Nasal secretion proteins in human chronic rhinosinusitis with nasal polyps compared with controls

Nasal secretions from adults with chronic rhinosinusitis with nasal polyps were compared with those from people without chronic rhinosinusitis. Nasal polyps are benign inflammatory outgrowths of the sinus and nasal lining, often with eosinophil-rich, type 2 inflammation. Antibiotic use in the three months before sampling varied within both groups and is not separated here.

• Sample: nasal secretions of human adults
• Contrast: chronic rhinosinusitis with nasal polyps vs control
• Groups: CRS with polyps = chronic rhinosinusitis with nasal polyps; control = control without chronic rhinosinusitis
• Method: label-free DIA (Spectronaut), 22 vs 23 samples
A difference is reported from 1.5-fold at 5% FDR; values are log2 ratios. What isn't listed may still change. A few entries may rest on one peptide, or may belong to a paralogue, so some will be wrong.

Of 1602 proteins tested, 1 was higher and none lower in “CRS with polyps” than in “control”.

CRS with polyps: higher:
• IGFBP2, Insulin-like growth factor-binding protein 2  +1.7, 13/14 agree

Insulin-like growth factor-binding protein 2 is higher in the secretions of patients with polyps. It binds insulin-like growth factors and regulates how much of them is available to cells.